== Cationic fecal metabolites of mice colonized with healthy human gut microbiota (control antibody) ==

Germ-free C57BL/6 mice were colonized for two weeks with gut microbiota from healthy human donors. They were then given two doses of a control (non-targeting) antibody before feces were collected. Sample names show that many of the animals were Rag1-deficient and therefore lacked T and B cells. Polar metabolites were extracted from freeze-dried feces and measured by capillary electrophoresis–mass spectrometry in positive ion mode.

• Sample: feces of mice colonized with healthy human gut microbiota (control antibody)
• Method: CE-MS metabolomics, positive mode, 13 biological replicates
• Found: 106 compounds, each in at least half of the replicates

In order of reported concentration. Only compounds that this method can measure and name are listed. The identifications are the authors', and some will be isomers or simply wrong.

molecule,detected in
Glutamic acid,13/13
5-Aminopentanoic acid,13/13
Lysine,13/13
Aspartic acid,13/13
Alanine,13/13
Proline,13/13
5-Hydroxyindoleacetic acid,13/13
Taurine,11/13
Glycine,13/13
Arginine,13/13
Glutamine,13/13
Serine,13/13
Threonine,13/13
Asparagine,13/13
Valine,13/13
Urea,8/13
Thymidine,13/13
Ala-Ala,13/13
Histidine,13/13
Inosine,13/13
Tyrosine,13/13
Uridine,13/13
Leucine,13/13
N1-Acetylspermidine,13/13
N-Acetylglucosamine,11/13
Thymine,13/13
Methionine,13/13
Hydroxyproline,13/13
Ornithine,13/13
Mannosamine,13/13
Spermidine,13/13
gamma-Butyrobetaine,13/13
Choline,13/13
Isoleucine,13/13
beta-Alanine,13/13
Phenylalanine,13/13
Citrulline,13/13
Sarcosine,13/13
Homovanillic acid,9/13
Tryptophan,13/13
Uracil,8/13
Methionine sulfoxide,13/13
Pipecolic acid,13/13
Nicotinamide,13/13
N-Acetylputrescine,13/13
Betaine aldehyde,10/13
Indole-3-ethanol,10/13
Guanine,13/13
Hypoxanthine,8/13
Betaine,13/13
GABA,13/13
S-Adenosylmethionine,13/13
ADMA,13/13
2-Aminoadipic acid,13/13
Putrescine,13/13
Cytidine,13/13
Homoserine,13/13
N-Acetylornithine,12/13
5-Methyl-2'-deoxycytidine,10/13
N6-Acetyllysine,13/13
7-Methylguanine,9/13
O-Acetylserine,12/13
Creatinine,13/13
Saccharopine,9/13
Adenosine,13/13
Cadaverine,13/13
Histamine,13/13
Carnitine,13/13
"N1,N8-Diacetylspermidine",13/13
5-Aminolevulinic acid,13/13
3-Aminoisobutyric acid,13/13
Cyclohexylamine,8/13
5-Hydroxylysine,13/13
"N6,N6,N6-Trimethyllysine",13/13
Guanosine,12/13
4-Guanidinobutanoic acid,13/13
Pyridoxamine 5'-phosphate,11/13
Gly-Gly,11/13
Xanthurenic acid,10/13
Urocanic acid,12/13
Serotonin,12/13
N-Acetylhistamine,13/13
SDMA,13/13
5'-Methylthioadenosine,13/13
1-Amino-2-propanol,13/13
Thiamine,13/13
N8-Acetylspermidine,10/13
Adenine,13/13
Ectoine,12/13
3-Methylhistidine,13/13
Trigonelline,8/13
Agmatine,13/13
alpha-Methylserine,11/13
N-Acetylhistidine,9/13
Creatine,12/13
Imidazoleacetic acid,10/13
4-Hydroxymethylimidazole,13/13
Guanidinosuccinic acid,10/13
Tyramine,10/13
Cytosine,11/13
"1,3-Diaminopropane",7/13
N-Methylalanine,10/13
"N1,N12-Diacetylspermine",13/13
Pyridoxamine,13/13
Isoamylamine,9/13
1-Methylhistamine,7/13

Free amino acids lead the list, with glutamate far ahead of the rest. The lysine breakdown product 5-aminovalerate ranks near the top, and bacterially derived amines and polyamines such as N1-acetylspermidine and cadaverine are also present, as expected for a microbially active colon.